Title: Glycine max EndoU domain-containing protein (LOC100813919)

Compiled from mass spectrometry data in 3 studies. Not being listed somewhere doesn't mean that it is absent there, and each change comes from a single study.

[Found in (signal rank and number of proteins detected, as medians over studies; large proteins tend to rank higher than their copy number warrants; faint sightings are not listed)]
- leaf  #2300 of 7200 (1 study)
- seed  #2100 of 3500 (1 study)
- root  #3000 of 5500 (1 study)